# SusC homolog (BT_4660), Bacteroides thetaiotaomicron [Q89YS1]

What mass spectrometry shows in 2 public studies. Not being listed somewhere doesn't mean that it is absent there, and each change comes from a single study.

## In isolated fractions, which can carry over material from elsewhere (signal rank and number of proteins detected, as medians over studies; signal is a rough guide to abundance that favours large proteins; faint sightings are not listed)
- cultured cells, outer membrane vesicles	#80 of 760 (1 study)

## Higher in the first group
- glucose-6-phosphate dehydrogenase (BT1221) deletion vs wild type [outer membrane vesicles from cultures of Bacteroides thetaiotaomicron VPI-5482]: 2× (n=5)

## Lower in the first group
- BT1221 (G6PDH) deletion vs wild type [whole cells of Bacteroides thetaiotaomicron VPI-5482]: quantified only in wild type (n=6)